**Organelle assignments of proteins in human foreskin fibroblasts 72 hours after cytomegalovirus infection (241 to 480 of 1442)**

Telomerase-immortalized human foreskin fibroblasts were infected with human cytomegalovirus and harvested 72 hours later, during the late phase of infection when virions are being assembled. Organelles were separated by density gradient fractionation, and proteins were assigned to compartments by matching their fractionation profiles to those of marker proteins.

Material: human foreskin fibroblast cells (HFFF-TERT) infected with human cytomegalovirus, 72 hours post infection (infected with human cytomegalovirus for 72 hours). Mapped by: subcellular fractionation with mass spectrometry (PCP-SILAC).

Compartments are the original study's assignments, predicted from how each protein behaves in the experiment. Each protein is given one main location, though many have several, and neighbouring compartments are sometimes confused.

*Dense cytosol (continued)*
GBE1 (1,4-alpha-glucan-branching enzyme); GCN1 (Stalled ribosome sensor GCN1); GET3 (ATPase GET3); GFPT1 (Glutamine--fructose-6-phosphate aminotransferase [isomerizing] 1); GPSM1 (G-protein-signaling modulator 1); GSPT1 (Eukaryotic peptide chain release factor GTP-binding subunit ERF3A); HK2 (Hexokinase-2); HSPB1 (Heat shock protein beta-1); HSPH1 (Heat shock protein 105 kDa); IARS1 (Isoleucine--tRNA ligase, cytoplasmic); IFIT1 (Antiviral innate immune response effector IFIT1); IFIT2 (Interferon-induced protein with tetratricopeptide repeats 2).
IFIT3 (Interferon-induced protein with tetratricopeptide repeats 3); IGF2BP2 (Insulin-like growth factor 2 mRNA-binding protein 2); IGFBP5 (Insulin-like growth factor-binding protein 5); IMPDH2 (Inosine-5'-monophosphate dehydrogenase 2); IPO7 (Importin-7); ISG15 (Ubiquitin-like protein ISG15); KIF5B (Kinesin-1 heavy chain); KLC1 (Kinesin light chain 1); KPNA2 (Importin subunit alpha-1); LARS1 (Leucine--tRNA ligase, cytoplasmic); MAP2K1 (Dual specificity mitogen-activated protein kinase kinase 1); MAP2K2 (Dual specificity mitogen-activated protein kinase kinase 2).
MAP4 (Microtubule-associated protein 4); MAT2A (S-adenosylmethionine synthase isoform type-2); MMS19 (MMS19 nucleotide excision repair protein homolog); MVP (Major vault protein); MYLK (Myosin light chain kinase, smooth muscle); NAA15 (N-alpha-acetyltransferase 15, NatA auxiliary subunit); NAGK (N-acetyl-D-glucosamine kinase); NQO1 (NAD(P)H dehydrogenase [quinone] 1); NUDT2 (Bis(5'-nucleosyl)-tetraphosphatase [asymmetrical]); PABPC1 (Polyadenylate-binding protein 1); PALLD (Palladin); PARP4 (Protein mono-ADP-ribosyltransferase PARP4).
PCBP1 (Poly(rC)-binding protein 1); PDE5A (cGMP-specific 3',5'-cyclic phosphodiesterase); PDLIM5 (PDZ and LIM domain protein 5); PDLIM7 (PDZ and LIM domain protein 7); PEA15 (Astrocytic phosphoprotein PEA-15); PELO (Protein pelota homolog); PFKL (ATP-dependent 6-phosphofructokinase, liver type); PFKP (ATP-dependent 6-phosphofructokinase, platelet type); PHGDH (D-3-phosphoglycerate dehydrogenase); PLAT (Tissue-type plasminogen activator): annotated in UniProt as secreted and extracellular space; PPP1CB (Serine/threonine-protein phosphatase PP1-beta catalytic subunit); PPP3CB (Serine/threonine-protein phosphatase 2B catalytic subunit beta isoform).
PRKRA (Interferon-inducible double-stranded RNA-dependent protein kinase activator A); PRMT1 (Protein arginine N-methyltransferase 1); PSMC1 (26S proteasome regulatory subunit 4); PSMC2 (26S proteasome regulatory subunit 7); PSMC3 (26S proteasome regulatory subunit 6A); PSMC4 (26S proteasome regulatory subunit 6B); PSMC5 (26S proteasome regulatory subunit 8); PSMC6 (26S proteasome regulatory subunit 10B); PSMD1 (26S proteasome non-ATPase regulatory subunit 1); PSMD11 (26S proteasome non-ATPase regulatory subunit 11); PSMD12 (26S proteasome non-ATPase regulatory subunit 12); PSMD13 (26S proteasome non-ATPase regulatory subunit 13).
PSMD14 (26S proteasome non-ATPase regulatory subunit 14); PSMD2 (26S proteasome non-ATPase regulatory subunit 2); PSMD6 (26S proteasome non-ATPase regulatory subunit 6); PSMD8 (26S proteasome non-ATPase regulatory subunit 8); PTGES3 (Prostaglandin E synthase 3); PYGB (Glycogen phosphorylase, brain form); RAB3GAP2 (Rab3 GTPase-activating protein non-catalytic subunit); RACK1 (Small ribosomal subunit protein RACK1); RAN (GTP-binding nuclear protein Ran); RAP1GDS1 (Rap1 GTPase-GDP dissociation stimulator 1); RARS1 (Arginine--tRNA ligase, cytoplasmic); RHEB (GTP-binding protein Rheb).
RIGI (Antiviral innate immune response receptor RIG-I); RNH1 (Ribonuclease inhibitor); RPL11 (Large ribosomal subunit protein uL5); RPL23 (Large ribosomal subunit protein uL14); RPL27A (Large ribosomal subunit protein uL15); RPL28 (Large ribosomal subunit protein eL28); RPL35 (Large ribosomal subunit protein uL29); RPL38 (Large ribosomal subunit protein eL38); RPS11 (Small ribosomal subunit protein uS17); RPS12 (Small ribosomal subunit protein eS12); RPS13 (Small ribosomal subunit protein uS15); RPS14 (Small ribosomal subunit protein uS11).
RPS2 (Small ribosomal subunit protein uS5); RPS20 (Small ribosomal subunit protein uS10); RPS24 (Small ribosomal subunit protein eS24); RPS25 (Small ribosomal subunit protein eS25); RPS3A (Small ribosomal subunit protein eS1); RPS5 (Small ribosomal subunit protein uS7); RPS6 (Small ribosomal subunit protein eS6); RPS7 (Small ribosomal subunit protein eS7); RPS8 (Small ribosomal subunit protein eS8); RPS9 (Small ribosomal subunit protein uS4); RPSA (Small ribosomal subunit protein uS2); RUVBL1 (RuvB-like 1).
RUVBL2 (RuvB-like 2); SAR1A (Small COPII coat GTPase SAR1A); SAR1B (Small COPII coat GTPase SAR1B); SCRN1 (Secernin-1); SEC13 (Protein SEC13 homolog); SEC23A (Protein transport protein Sec23A); SEC31A (Protein transport protein Sec31A); SND1 (Staphylococcal nuclease domain-containing protein 1); SNX1 (Sorting nexin-1): annotated in UniProt as endosome membrane and Golgi; SNX3 (Sorting nexin-3); SNX6 (Sorting nexin-6); SRI (Sorcin).
SRM (Spermidine synthase); SRP54 (Signal recognition particle subunit SRP54); SRP68 (Signal recognition particle subunit SRP68); SRP72 (Signal recognition particle subunit SRP72); SRSF7 (Serine/arginine-rich splicing factor 7); STAT1 (Signal transducer and activator of transcription 1-alpha/beta); STK10 (Serine/threonine-protein kinase 10): annotated in UniProt as cell membrane; SUN1 (SUN domain-containing protein 1): annotated in UniProt as nucleus; SYNCRIP (Heterogeneous nuclear ribonucleoprotein Q); TGFB1I1 (Transforming growth factor beta-1-induced transcript 1 protein); TGM2 (Protein-glutamine gamma-glutamyltransferase 2); TK1 (Thymidine kinase, cytosolic).
TLN2 (Talin-2); TRAPPC5 (Trafficking protein particle complex subunit 5): annotated in UniProt as Golgi and endoplasmic reticulum; TUBB (Tubulin beta chain); TUBB3 (Tubulin beta-3 chain); TUBB4B (Tubulin beta-4B chain); TUBB6 (Tubulin beta-6 chain); UACA (Uveal autoantigen with coiled-coil domains and ankyrin repeats); UBA1 (Ubiquitin-like modifier-activating enzyme 1); UBE2D3 (Ubiquitin-conjugating enzyme E2 D3): annotated in UniProt as cell membrane and endosome membrane; UBR4 (E3 ubiquitin-protein ligase UBR4); UGDH (UDP-glucose 6-dehydrogenase); UNC45A (Protein unc-45 homolog A).
UPF1 (Regulator of nonsense transcripts 1); USO1 (General vesicular transport factor p115); USP9X (Ubiquitin carboxyl-terminal hydrolase 9X); VARS1 (Valine--tRNA ligase); VPS35 (Vacuolar protein sorting-associated protein 35); XPO1 (Exportin-1); ZC3HAV1 (Zinc finger CCCH-type antiviral protein 1).

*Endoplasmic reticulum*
ABHD12 (Lysophosphatidylserine lipase ABHD12); ACSL3 (Fatty acid CoA ligase Acsl3); ADAM10 (Disintegrin and metalloproteinase domain-containing protein 10): annotated in UniProt as cell membrane and Golgi; ADPGK (ADP-dependent glucokinase): annotated in UniProt as secreted; AEBP1 (Adipocyte enhancer-binding protein 1): annotated in UniProt as secreted and cytoplasm; AGPAT1 (1-acyl-sn-glycerol-3-phosphate acyltransferase alpha); AGPAT3 (1-acyl-sn-glycerol-3-phosphate acyltransferase gamma); ALDH3A2 (Aldehyde dehydrogenase family 3 member A2); ALG1 (Chitobiosyldiphosphodolichol beta-mannosyltransferase); ALG5 (Dolichyl-phosphate beta-glucosyltransferase); ANO10 (Anoctamin-10): annotated in UniProt as cell membrane; AP2A1 (AP-2 complex subunit alpha-1): annotated in UniProt as cell membrane and membrane; AP2M1 (AP-2 complex subunit mu): annotated in UniProt as cell membrane and membrane; APMAP (Adipocyte plasma membrane-associated protein); APP (Amyloid-beta precursor protein); ARL6IP1 (ADP-ribosylation factor-like protein 6-interacting protein 1); ARL8A (ADP-ribosylation factor-like protein 8A): annotated in UniProt as late endosome membrane and lysosome; ARL8B (ADP-ribosylation factor-like protein 8B): annotated in UniProt as late endosome membrane and lysosome.
ASPH (Aspartyl/asparaginyl beta-hydroxylase); ATL1 (Atlastin-1); ATL2 (Atlastin-2); ATL3 (Atlastin-3); ATP13A1 (Endoplasmic reticulum transmembrane helix translocase); ATP6AP1 (V-type proton ATPase subunit S1); ATP6AP2 (Renin receptor); ATP6V0A1 (V-type proton ATPase 116 kDa subunit a 1): annotated in UniProt as cytoplasmic vesicle and clathrin-coated vesicle membrane; ATP6V0D1 (V-type proton ATPase subunit d 1); ATP6V1F (V-type proton ATPase subunit F): annotated in UniProt as cytoplasmic vesicle and secretory vesicle; AUP1 (Lipid droplet-regulating VLDL assembly factor AUP1); BCAP29 (B-cell receptor-associated protein 29); BCAP31 (B-cell receptor-associated protein 31); CALR (Calreticulin); CALU (Calumenin); CANX (Calnexin); CAV2 (Caveolin-2): annotated in UniProt as nucleus and cytoplasm; CCDC134 (Coiled-coil domain-containing protein 134).
CCZ1 (Vacuolar fusion protein CCZ1 homolog): annotated in UniProt as lysosome; CD63 (CD63 antigen): annotated in UniProt as cell membrane and lysosome; CD82 (CD82 antigen): annotated in UniProt as cell membrane and cytoplasmic vesicle; CERS2 (Ceramide synthase 2); CHID1 (Chitinase domain-containing protein 1): annotated in UniProt as secreted and lysosome; CHMP1A (Charged multivesicular body protein 1a): annotated in UniProt as cytoplasm and endosome membrane; CHMP2B (Charged multivesicular body protein 2b): annotated in UniProt as cytoplasm and cytosol; CHPF (Chondroitin sulfate synthase 2): annotated in UniProt as Golgi and cytoplasm; CISD2 (CDGSH iron-sulfur domain-containing protein 2); CLCN7 (H(+)/Cl(-) exchange transporter 7): annotated in UniProt as lysosome; CLPTM1 (Putative lipid scramblase CLPTM1); CNPY2 (Protein canopy homolog 2); CNPY3 (Protein canopy homolog 3); COL4A2 (Collagen alpha-2(IV) chain): annotated in UniProt as secreted and extracellular space; COL6A1 (Collagen alpha-1(VI) chain): annotated in UniProt as secreted and extracellular space; COL6A2 (Collagen alpha-2(VI) chain): annotated in UniProt as secreted and extracellular space; COLGALT1 (Procollagen galactosyltransferase 1); COMT (Catechol O-methyltransferase): annotated in UniProt as cytoplasm and cell membrane.
CRELD1 (Protein disulfide isomerase CRELD1); CRTAP (Cartilage-associated protein): annotated in UniProt as secreted and extracellular space; CST3 (Cystatin-C): annotated in UniProt as secreted; CTHRC1 (Collagen triple helix repeat-containing protein 1): annotated in UniProt as secreted and extracellular space; CYB5A (Cytochrome b5); CYP2S1 (Cytochrome P450 2S1); CYP2U1 (Cytochrome P450 2U1); CYP51A1 (Lanosterol 14-alpha demethylase); DAD1 (Dolichyl-diphosphooligosaccharide--protein glycosyltransferase subunit DAD1); DDOST (Dolichyl-diphosphooligosaccharide--protein glycosyltransferase 48 kDa subunit); DEGS1 (Sphingolipid delta(4)-desaturase DES1); DHCR24 (Delta(24)-sterol reductase); DHCR7 (7-dehydrocholesterol reductase); DHRS7 (Dehydrogenase/reductase SDR family member 7); DNAJB11 (DnaJ homolog subfamily B member 11); DNAJB12 (DnaJ homolog subfamily B member 12); DNAJC10 (DnaJ homolog subfamily C member 10); DNAJC3 (DnaJ homolog subfamily C member 3).
DPM1 (Dolichol-phosphate mannosyltransferase subunit 1); DPM3 (Dolichol-phosphate mannosyltransferase subunit 3); ECM1 (Extracellular matrix protein 1): annotated in UniProt as secreted and extracellular space; EDEM3 (ER degradation-enhancing alpha-mannosidase-like protein 3); EI24 (Etoposide-induced protein 2.4 homolog); EMC1 (ER membrane protein complex subunit 1); EMC10 (ER membrane protein complex subunit 10); EMC2 (ER membrane protein complex subunit 2); EMC3 (ER membrane protein complex subunit 3); EMC6 (ER membrane protein complex subunit 6); EMC8 (ER membrane protein complex subunit 8); EPHX1 (Epoxide hydrolase 1); ERAP1 (Endoplasmic reticulum aminopeptidase 1); ERGIC1 (Endoplasmic reticulum-Golgi intermediate compartment protein 1); ERGIC2 (Endoplasmic reticulum-Golgi intermediate compartment protein 2); ERLEC1 (Endoplasmic reticulum lectin 1); ERLIN1 (Erlin-1); ERLIN2 (Erlin-2).
ERMP1 (Endoplasmic reticulum metallopeptidase 1); ERO1A (ERO1-like protein alpha); ERP29 (Endoplasmic reticulum resident protein 29); ERP44 (Endoplasmic reticulum resident protein 44); ESYT1 (Extended synaptotagmin-1); ESYT2 (Extended synaptotagmin-2); FAF2 (FAS-associated factor 2); FDFT1 (Squalene synthase); FKBP10 (Peptidyl-prolyl cis-trans isomerase FKBP10); FKBP14 (Peptidyl-prolyl cis-trans isomerase FKBP14); FKBP1A (Peptidyl-prolyl cis-trans isomerase FKBP1A).